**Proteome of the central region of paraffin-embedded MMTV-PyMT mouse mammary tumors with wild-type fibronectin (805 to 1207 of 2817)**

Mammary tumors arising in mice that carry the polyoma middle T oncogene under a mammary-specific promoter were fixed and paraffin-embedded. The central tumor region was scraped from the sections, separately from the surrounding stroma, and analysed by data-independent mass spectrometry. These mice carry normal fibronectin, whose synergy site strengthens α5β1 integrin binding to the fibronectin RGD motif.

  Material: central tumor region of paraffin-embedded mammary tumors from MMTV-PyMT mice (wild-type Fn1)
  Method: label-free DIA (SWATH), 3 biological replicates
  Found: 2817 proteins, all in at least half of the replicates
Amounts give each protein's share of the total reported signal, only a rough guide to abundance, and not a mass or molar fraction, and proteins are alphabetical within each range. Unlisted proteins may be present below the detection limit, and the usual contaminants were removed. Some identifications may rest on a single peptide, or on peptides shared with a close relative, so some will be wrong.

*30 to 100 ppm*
  Abi1 (Abl interactor 1)
  Acaa2 (3-ketoacyl-CoA thiolase, mitochondrial)
  Acad9 (Complex I assembly factor ACAD9, mitochondrial)
  Acadm (Medium-chain specific acyl-CoA dehydrogenase, mitochondrial)
  Acads (Short-chain specific acyl-CoA dehydrogenase, mitochondrial)
  Acot13 (Acyl-coenzyme A thioesterase 13)
  Acsl4 (Long-chain-fatty-acid--CoA ligase 4)
  Acta2 (Actin, aortic smooth muscle)
  Actn1 (Alpha-actinin-1)
  Actr1a/Actr1b (Alpha-centractin)
  Actr3 (Actin-related protein 3)
  Acyp1 (Acylphosphatase-1)
  Adh5 (Alcohol dehydrogenase class-3)
  Adsl (Adenylosuccinate lyase)
  Ahsg (Alpha-2-HS-glycoprotein)
  Aimp1 (Aminoacyl tRNA synthase complex-interacting multifunctional protein 1)
  Akr1c6 (Estradiol 17 beta-dehydrogenase 5)
  Aldh7a1 (Alpha-aminoadipic semialdehyde dehydrogenase)
  Alpl (Alkaline phosphatase, tissue-nonspecific isozyme)
  Amy1/Amy2a5 (Alpha-amylase 1)
  Apcs (Serum amyloid P-component)
  Apoh (Beta-2-glycoprotein 1)
  Arcn1 (Coatomer subunit delta)
  Arf6 (ADP-ribosylation factor 6)
  Arglu1 (Arginine and glutamate-rich protein 1)
  Arhgap1 (Rho GTPase-activating protein 1)
  Arl8a/Arl8b (ADP-ribosylation factor-like protein 8A)
  Arpc1b (Actin-related protein 2/3 complex subunit 1B)
  Arpc5l (Actin-related protein 2/3 complex subunit 5-like protein)
  Asah1 (Acid ceramidase)
  Asl (Argininosuccinate lyase)
  Asph (Aspartyl/asparaginyl beta-hydroxylase)
  Atox1 (Copper transport protein ATOX1)
  Atp1a1 (Sodium/potassium-transporting ATPase subunit alpha-1)
  Atp1b1 (Sodium/potassium-transporting ATPase subunit beta-1)
  Atp6v1g1 (V-type proton ATPase subunit G 1)
  B4galnt1 (Beta-1,4 N-acetylgalactosaminyltransferase 1)
  Bcap31 (B-cell receptor-associated protein 31)
  Bclaf1 (Bcl-2-associated transcription factor 1)
  Blmh (Bleomycin hydrolase)
  Blvrb (Flavin reductase (NADPH))
  Bola2 (BolA-like protein 2)
  Bpnt1 (3'(2'),5'-bisphosphate nucleotidase 1)
  Bsg (Basigin)
  Btf3 (Transcription factor BTF3)
  Bzw1 (eIF5-mimic protein 2)
  Bzw2 (eIF5-mimic protein 1)
  C1qbp (Complement component 1 Q subcomponent-binding protein, mitochondrial)
  Cab39 (Calcium-binding protein 39)
  Cacybp (Calcyclin-binding protein)
  Cand1 (Cullin-associated NEDD8-dissociated protein 1)
  Capn1 (Calpain-1 catalytic subunit)
  Caprin1 (Caprin-1)
  Capzb (F-actin-capping protein subunit beta)
  Cbr2 (Carbonyl reductase [NADPH] 2)
  Ccdc6 (Coiled-coil domain-containing protein 6)
  Ccdc71 (Coiled-coil domain-containing protein 71)
  Cd2ap (CD2-associated protein)
  Cda (Cytidine deaminase)
  Cdc37 (Hsp90 co-chaperone Cdc37)
  Cdv3 (Protein CDV3)
  Celf1 (CUGBP Elav-like family member 1)
  Cep112 (Centrosomal protein of 112 kDa)
  Chchd2 (Coiled-coil-helix-coiled-coil-helix domain-containing protein 2)
  Chchd3 (MICOS complex subunit Mic19)
  Chi3l1 (Chitinase-3-like protein 1)
  Chmp1a (Charged multivesicular body protein 1a)
  Chmp2a (Charged multivesicular body protein 2a)
  Chmp4b (Charged multivesicular body protein 4b)
  Clint1 (Clathrin interactor 1)
  Cnbp (CCHC-type zinc finger nucleic acid binding protein)
  Cndp2 (Cytosolic non-specific dipeptidase)
  Cnn1 (Calponin-1)
  Cnn3 (Calponin-3)
  Col14a1 (Collagen alpha-1(XIV) chain)
  Col15a1 (Collagen alpha-1(XV) chain)
  Col18a1 (Collagen alpha-1(XVIII) chain)
  Col2a1 (Collagen alpha-1(II) chain)
  Col4a1 (Collagen alpha-1(IV) chain)
  Col7a1 (Collagen alpha-1(VII) chain)
  Colgalt1 (Procollagen galactosyltransferase 1)
  Copa (Coatomer subunit alpha)
  Coro1b (Coronin-1B)
  Cpd (Carboxypeptidase D)
  Cpsf6 (Cleavage and polyadenylation specificity factor subunit 6)
  Crk (Adapter molecule crk)
  Crkl (Crk-like protein)
  Crocc (Rootletin)
  Csad (Cysteine sulfinic acid decarboxylase)
  Csnk1a1 (Casein kinase I isoform alpha)
  Csnk2a1 (Casein kinase II subunit alpha)
  Csnk2b (Casein kinase II subunit beta)
  Cstb (Cystatin-B)
  Ctsh (Pro-cathepsin H)
  Dazap1 (DAZ-associated protein 1)
  Dcps (m7GpppX diphosphatase)
  Ddah2 (Putative hydrolase DDAH2)
  Ddb1 (DNA damage-binding protein 1)
  Ddx1 (ATP-dependent RNA helicase DDX1)
  Ddx18 (ATP-dependent RNA helicase DDX18)
  Ddx23 (Probable ATP-dependent RNA helicase DDX23)
  Ddx39b (Spliceosome RNA helicase Ddx39b)
  Dhfr (Dihydrofolate reductase)
  Dnajc13 (DnaJ heat shock protein family (Hsp40) member C13)
  Dnpep (Aspartyl aminopeptidase)
  Dpp3 (Dipeptidyl peptidase 3)
  Dr1 (Protein Dr1)
  Drap1 (Dr1-associated corepressor)
  Dync1h1 (Cytoplasmic dynein 1 heavy chain 1)
  Dynlrb1 (Dynein light chain roadblock-type 1)
  Ech1 (Delta(3,5)-Delta(2,4)-dienoyl-CoA isomerase, mitochondrial)
  Eci1 (Enoyl-CoA delta isomerase 1, mitochondrial)
  Edf1 (Endothelial differentiation-related factor 1)
  Eif1ax (Eukaryotic translation initiation factor 1A, X-chromosomal)
  Eif2a (Eukaryotic translation initiation factor 2A)
  Eif3d (Eukaryotic translation initiation factor 3 subunit D)
  Eif3e (Eukaryotic translation initiation factor 3 subunit E)
  Eif3g (Eukaryotic translation initiation factor 3 subunit G)
  Eif3i (Eukaryotic translation initiation factor 3 subunit I)
  Eif3l (Eukaryotic translation initiation factor 3 subunit L)
  Eif4e (Eukaryotic translation initiation factor 4E)
  Eif5b (Eukaryotic translation initiation factor 5B)
  Eif6 (Eukaryotic translation initiation factor 6)
  Eny2 (Transcription and mRNA export factor ENY2)
  Eps8l2 (Epidermal growth factor receptor kinase substrate 8-like protein 2)
  Ergic1 (Endoplasmic reticulum-Golgi intermediate compartment protein 1)
  Erlin2 (Erlin-2)
  Fabp4 (Fatty acid-binding protein, adipocyte)
  Fam162a (Protein FAM162A)
  Fam3c (Protein FAM3C)
  Farsa (Phenylalanine--tRNA ligase alpha subunit)
  Farsb (Phenylalanine--tRNA ligase beta subunit)
  Fasn (Fatty acid synthase)
  Fbln5 (Fibulin-5)
  Fkbp11 (Peptidyl-prolyl cis-trans isomerase FKBP11)
  Fkbp5 (Peptidyl-prolyl cis-trans isomerase FKBP5)
  Fmod (Fibromodulin)
  Fmr1/Fxr1/Fxr2 (Fragile X messenger ribonucleoprotein 1)
  FRRS1 (Ferric-chelate reductase 1)
  Fxr1 (RNA-binding protein FXR1)
  G6pdx (Glucose-6-phosphate 1-dehydrogenase X)
  Gar1 (H/ACA ribonucleoprotein complex subunit 1)
  Gart (Trifunctional purine biosynthetic protein adenosine-3)
  Get3 (ATPase GET3)
  Glud1 (Glutamate dehydrogenase 1, mitochondrial)
  Glyr1 (Cytokine-like nuclear factor N-PAC)
  Gmfb (Glia maturation factor beta)
  Gmps (GMP synthase [glutamine-hydrolyzing])
  Gnb2 (Guanine nucleotide-binding protein G(I)/G(S)/G(T) subunit beta-2)
  Got1 (Aspartate aminotransferase, cytoplasmic)
  Grpel1 (GrpE protein homolog 1, mitochondrial)
  Gsr (Glutathione reductase, mitochondrial)
  Gss (Glutathione synthetase)
  Gsta4 (Glutathione S-transferase A4)
  Gusb (Beta-glucuronidase)
  Hadha (Trifunctional enzyme subunit alpha, mitochondrial)
  Hars2 (Histidine--tRNA ligase, mitochondrial)
  Hcfc1 (Host cell factor 1)
  Hdlbp (Vigilin)
  Hexb (Beta-hexosaminidase subunit beta)
  Hnrnpdl (Heterogeneous nuclear ribonucleoprotein D-like)
  Hnrnpul2 (Heterogeneous nuclear ribonucleoprotein U-like protein 2)
  Hrg (Histidine-rich glycoprotein)
  Hsd17b11 (Estradiol 17-beta-dehydrogenase 11)
  Hsd17b12 (Very-long-chain 3-oxoacyl-CoA reductase)
  Hsd17b4 (Peroxisomal multifunctional enzyme type 2)
  Iars1 (Isoleucine--tRNA ligase, cytoplasmic)
  Ide (Insulin-degrading enzyme)
  Idh3a (Isocitrate dehydrogenase [NAD] subunit alpha, mitochondrial)
  Ik (Protein Red)
  Ikbkb (Inhibitor of nuclear factor kappa-B kinase subunit beta)
  Il2rb (Interleukin-2 receptor subunit beta)
  Impa2 (Inositol monophosphatase 2)
  Iqgap2/Iqgap1 (Ras GTPase-activating-like protein IQGAP2)
  Isoc1 (Isochorismatase domain-containing protein 1)
  Ist1 (IST1 homolog)
  Itgav (Integrin alpha-V)
  Itih1 (Inter-alpha-trypsin inhibitor heavy chain H1)
  Itk (Tyrosine-protein kinase ITK/TSK)
  Itpa (Inosine triphosphate pyrophosphatase)
  Itpr2 (Inositol 1,4,5-trisphosphate-gated calcium channel ITPR2)
  Kng2 (Kininogen 2)
  Kpnb1 (Importin subunit beta-1)
  L
  Lbp (Lipopolysaccharide-binding protein)
  Lgals3 (Galectin-3)
  Lgmn (Legumain)
  Lima1 (LIM domain and actin-binding protein 1)
  Lrpap1 (Alpha-2-macroglobulin receptor-associated protein)
  Lta4h (Leukotriene A-4 hydrolase)
  Luc7l2 (Putative RNA-binding protein Luc7-like 2)
  Lypla1 (Acyl-protein thioesterase 1)
  Lyrm4 (LYR motif-containing protein 4)
  Map1lc3b (Microtubule-associated protein 1 light chain 3 beta)
  Map2 (Microtubule-associated protein 2)
  Mapk3 (Mitogen-activated protein kinase 3)
  Mat2a (S-adenosylmethionine synthase isoform type-2)
  Mat2b (Methionine adenosyltransferase 2 subunit beta)
  Matr3 (Matrin-3)
  Mbnl2 (Muscleblind-like protein 2)
  Mcts1 (Malignant T-cell-amplified sequence 1)
  Mdp1 (Magnesium-dependent phosphatase 1)
  Me1 (NADP-dependent malic enzyme)
  Mob1b/Mob1a (MOB kinase activator 1B)
  Mta2 (Metastasis-associated protein MTA2)
  Mtap (S-methyl-5'-thioadenosine phosphorylase)
  Mtarc2 (Mitochondrial amidoxime reducing component 2)
  Mthfd1 (C-1-tetrahydrofolate synthase, cytoplasmic)
  Myef2 (Myelin expression factor 2)
  Myg1 (MYG1 exonuclease)
  Myh1 (Myosin-1)
  Myh11/Myh9 (Myosin-11)
  Mylk3/Mylk4/Mylk2 (Myosin light chain kinase 3)
  Naa50 (N-alpha-acetyltransferase 50)
  Naga (Alpha-N-acetylgalactosaminidase)
  Nap1l1 (Nucleosome assembly protein 1-like 1)
  Nars1 (Asparagine--tRNA ligase, cytoplasmic)
  Naxd (ATP-dependent (S)-NAD(P)H-hydrate dehydratase)
  Nbr1 (Next to BRCA1 gene 1 protein)
  Ncald (Neurocalcin-delta)
  Ncstn (Nicastrin)
  Ndufa5 (NADH dehydrogenase [ubiquinone] 1 alpha subcomplex subunit 5)
  Ndufa8 (NADH dehydrogenase [ubiquinone] 1 alpha subcomplex subunit 8)
  Ndufa9 (NADH dehydrogenase [ubiquinone] 1 alpha subcomplex subunit 9, mitochondrial)
  Ndufb3 (NADH dehydrogenase [ubiquinone] 1 beta subcomplex subunit 3)
  Ndufb4 (NADH dehydrogenase [ubiquinone] 1 beta subcomplex subunit 4)
  Ndufb7 (NADH dehydrogenase [ubiquinone] 1 beta subcomplex subunit 7)
  Ndufb9 (NADH dehydrogenase [ubiquinone] 1 beta subcomplex subunit 9)
  Ndufs1 (NADH-ubiquinone oxidoreductase 75 kDa subunit, mitochondrial)
  Ndufs2 (NADH dehydrogenase [ubiquinone] iron-sulfur protein 2, mitochondrial)
  Ndufs4 (NADH dehydrogenase [ubiquinone] iron-sulfur protein 4, mitochondrial)
  Ndufs5 (NADH dehydrogenase [ubiquinone] iron-sulfur protein 5)
  Ndufv1 (NADH dehydrogenase [ubiquinone] flavoprotein 1, mitochondrial)
  Ndufv2 (NADH dehydrogenase [ubiquinone] flavoprotein 2, mitochondrial)
  Neb (Nebulin)
  Nedd4 (E3 ubiquitin-protein ligase NEDD4)
  Nedd8 (Ubiquitin-like protein NEDD8)
  Niban2 (Protein Niban 2)
  Nipsnap1 (Protein NipSnap homolog 1)
  Nipsnap2 (Protein NipSnap homolog 2)
  Nmral1 (NmrA-like family domain-containing protein 1)
  Nop10 (H/ACA ribonucleoprotein complex subunit 3)
  Nop16 (Nucleolar protein 16)
  Nop58 (Nucleolar protein 58)
  Nqo1 (NAD(P)H dehydrogenase [quinone] 1)
  Nudt3 (Diphosphoinositol polyphosphate phosphohydrolase 1)
  Nudt4 (Diphosphoinositol polyphosphate phosphohydrolase 2)
  Nudt5 (ADP-sugar pyrophosphatase)
  Oxsr1 (Serine/threonine-protein kinase OSR1)
  Pabpn1 (Polyadenylate-binding protein 2)
  Paics (Bifunctional phosphoribosylaminoimidazole carboxylase/phosphoribosylaminoimidazole succinocarboxamide synthetase)
  Papss1 (Bifunctional 3'-phosphoadenosine 5'-phosphosulfate synthase 1)
  Parva (Alpha-parvin)
  Pbdc1 (Protein PBDC1)
  Pdap1 (28 kDa heat- and acid-stable phosphoprotein)
  Pdcd10 (Programmed cell death protein 10)
  Pdcd4 (Programmed cell death protein 4)
  Pdcd5 (Programmed cell death protein 5)
  Pdlim1 (PDZ and LIM domain protein 1)
  Pdlim5 (PDZ and LIM domain protein 5)
  Pepd (Xaa-Pro dipeptidase)
  Pfdn1 (Prefoldin subunit 1)
  Pgrmc1 (Membrane-associated progesterone receptor component 1)
  Pgrmc2 (Membrane-associated progesterone receptor component 2)
  Plch1 (1-phosphatidylinositol 4,5-bisphosphate phosphodiesterase eta-1)
  Plet1 (Placenta-expressed transcript 1 protein)
  Plg (Plasminogen)
  Plpbp (Pyridoxal phosphate homeostasis protein)
  Pmm2 (Phosphomannomutase 2)
  Podxl (Podocalyxin)
  Ppic (Peptidyl-prolyl cis-trans isomerase C)
  Ppih (Peptidyl-prolyl cis-trans isomerase H)
  Ppp1ca/Ppp1cb/Ppp1cc (Serine/threonine-protein phosphatase PP1-alpha catalytic subunit)
  Ppp1cb (Serine/threonine-protein phosphatase PP1-beta catalytic subunit)
  Ppp2r1a (Serine/threonine-protein phosphatase 2A 65 kDa regulatory subunit A alpha isoform)
  Ppp3ca (Protein phosphatase 3 catalytic subunit alpha)
  Prep (Prolyl endopeptidase)
  Prpf31 (U4/U6 small nuclear ribonucleoprotein Prp31)
  Prpf40a (Pre-mRNA-processing factor 40 homolog A)
  Psap (Prosaposin)
  Psmb5 (Proteasome subunit beta type-5)
  Psmc2 (26S proteasome regulatory subunit 7)
  Psmc6 (26S proteasome regulatory subunit 10B)
  Psmd11 (26S proteasome non-ATPase regulatory subunit 11)
  Psmd13 (26S proteasome non-ATPase regulatory subunit 13)
  Psmd2 (26S proteasome non-ATPase regulatory subunit 2)
  Psmd4 (26S proteasome non-ATPase regulatory subunit 4)
  Psmd7 (26S proteasome non-ATPase regulatory subunit 7)
  Pspc1 (Paraspeckle component 1)
  Ptk7 (Inactive tyrosine-protein kinase 7)
  Ptpa (Serine/threonine-protein phosphatase 2A activator)
  Pura (Transcriptional activator protein Pur-alpha)
  Pycard (Apoptosis-associated speck-like protein containing a CARD)
  Pygb (Glycogen phosphorylase, brain form)
  Q61667 (Histone H4)
  Q9CY06 (Globin domain-containing protein)
  Qars1 (Glutamine--tRNA ligase)
  Qdpr (Dihydropteridine reductase)
  Qsox1 (Sulfhydryl oxidase 1)
  Rab18 (Ras-related protein Rab-18)
  Rab25 (Ras-related protein Rab-25)
  Rac1 (Ras-related C3 botulinum toxin substrate 1)
  Rap2b/Rap2c (Ras-related protein Rap-2b)
  Rbm25 (RNA-binding protein 25)
  Rbm39 (RNA-binding protein 39)
  Rbm8a (RNA-binding protein 8A)
  Rdx (Radixin)
  Rexo2 (Oligoribonuclease, mitochondrial)
  Rida (2-iminobutanoate/2-iminopropanoate deaminase)
  Rnpep (Aminopeptidase B)
  Rpl22l1 (Ribosomal protein eL22-like 1)
  Rpl37a (Large ribosomal subunit protein eL43)
  Rprd1b (Regulation of nuclear pre-mRNA domain-containing protein 1B)
  Rps6ka1/Rps6ka3 (Ribosomal protein S6 kinase alpha-1)
  Rras/Rras2 (Ras-related protein R-Ras)
  Rsl1d1 (Ribosomal L1 domain-containing protein 1)
  Rtcb (RNA-splicing ligase RtcB homolog)
  Rtn4 (Reticulon-4)
  RTRAF (RNA transcription, translation and transport factor protein)
  Ruvbl2 (RuvB-like 2)
  Ryr1 (Ryanodine receptor 1)
  S100a13 (Protein S100-A13)
  S100a4 (Protein S100-A4)
  Sae1 (SUMO-activating enzyme subunit 1)
  Safb (Scaffold attachment factor B1)
  Samhd1 (Deoxynucleoside triphosphate triphosphohydrolase SAMHD1)
  Sbds (Ribosome maturation protein SBDS)
  Scyl2 (SCY1-like protein 2)
  Sec22b (Vesicle-trafficking protein SEC22b)
  Sec31a (Protein transport protein Sec31A)
  Sec61b (Protein transport protein Sec61 subunit beta)
  Selenbp1/Selenbp2 (Methanethiol oxidase)
  Serpina1e (Alpha-1-antitrypsin 1-5)
  Sf3a3 (Splicing factor 3A subunit 3)
  Sf3b1 (Splicing factor 3B subunit 1)
  Sgta (Small glutamine-rich tetratricopeptide repeat-containing protein alpha)
  Skp1 (S-phase kinase-associated protein 1)
  Slc12a2 (Solute carrier family 12 member 2)
  Snap23 (Synaptosomal-associated protein 23)
  Snrpc (U1 small nuclear ribonucleoprotein C)
  Snw1 (SNW domain-containing protein 1)
  Snx2/Snx1 (Sorting nexin-2)
  Spcs3 (Signal peptidase complex subunit 3)
  Sptan1 (Spectrin alpha chain, non-erythrocytic 1)
  Srp14 (Signal recognition particle 14 kDa protein)
  Srp9 (Signal recognition particle 9 kDa protein)
  Srrm2 (Serine/arginine repetitive matrix protein 2)
  Srrt (Serrate RNA effector molecule homolog)
  Srsf11 (Serine and arginine-rich splicing factor 11)
  Srsf9 (Serine/arginine-rich splicing factor 9)
  Ssrp1 (FACT complex subunit SSRP1)
  Stk39 (STE20/SPS1-related proline-alanine-rich protein kinase)
  Stmn2 (Stathmin-2)
  Sucla2 (Succinate--CoA ligase [ADP-forming] subunit beta, mitochondrial)
  Suclg1 (Succinate--CoA ligase [ADP/GDP-forming] subunit alpha, mitochondrial)
  Sugt1 (Protein SGT1 homolog)
  Tax1bp3 (Tax1-binding protein 3)
  Tcerg1 (Transcription elongation regulator 1)
  Tgfbi (Transforming growth factor-beta-induced protein ig-h3)
  Thop1 (Thimet oligopeptidase)
  Thy1 (Thy-1 membrane glycoprotein)
  Thyn1 (Thymocyte nuclear protein 1)
  Tia1/Tial1 (Cytotoxic granule associated RNA binding protein TIA1)
  Tmed2 (Transmembrane emp24 domain-containing protein 2)
  Tmed4 (Transmembrane emp24 domain-containing protein 4)
  Tmed5 (Transmembrane emp24 domain-containing protein 5)
  Tmx3 (Protein disulfide-isomerase TMX3)
  Tnc (Tenascin)
  Top2a/Top2b (DNA topoisomerase 2-alpha)
  Tpm2 (Tropomyosin beta chain)
  Tpp1 (Tripeptidyl-peptidase 1)
  Trappc3 (Trafficking protein particle complex subunit 3)
  Tsn (Translin)
  Ttn (Titin)
  Tufm (Elongation factor Tu, mitochondrial)
  U2af1 (Splicing factor U2AF 35 kDa subunit)
  Ube2k (Ubiquitin-conjugating enzyme E2 K)
  Ube2m (NEDD8-conjugating enzyme Ubc12)
  Ubl5 (Ubiquitin-like protein 5)
  Ubqln1 (Ubiquilin-1)
  Ubxn1 (UBX domain-containing protein 1)
  Uchl3 (Ubiquitin carboxyl-terminal hydrolase isozyme L3)
  Ugp2 (UTP--glucose-1-phosphate uridylyltransferase)
  Uqcrc1 (Cytochrome b-c1 complex subunit 1, mitochondrial)
  Urod (Uroporphyrinogen decarboxylase)
  Usp14 (Ubiquitin carboxyl-terminal hydrolase 14)
  Usp5 (Ubiquitin carboxyl-terminal hydrolase 5)
  Vapa (Vesicle-associated membrane protein-associated protein A)
  Vasp (Vasodilator-stimulated phosphoprotein)
  Vat1 (Synaptic vesicle membrane protein VAT-1 homolog)
  Vcl (Vinculin)
  Vdac3 (Non-selective voltage-gated ion channel VDAC3)
  Vps25 (Vacuolar protein-sorting-associated protein 25)
  Vps4b/Vps4a (Vacuolar protein sorting-associated protein 4B)
  Vrk1 (Serine/threonine-protein kinase VRK1)
  Wars1 (Tryptophan--tRNA ligase, cytoplasmic)
  Wasf2 (Actin-binding protein WASF2)
  Wfdc18 (WAP four-disulfide core domain protein 18)
  Xdh (Xanthine dehydrogenase/oxidase)
  Ykt6 (Synaptobrevin homolog YKT6)
  Znf207 (BUB3-interacting and GLEBS motif-containing protein ZNF207)
  Znf706 (Zinc finger protein 706)
  Zranb2 (Zinc finger Ran-binding domain-containing protein 2)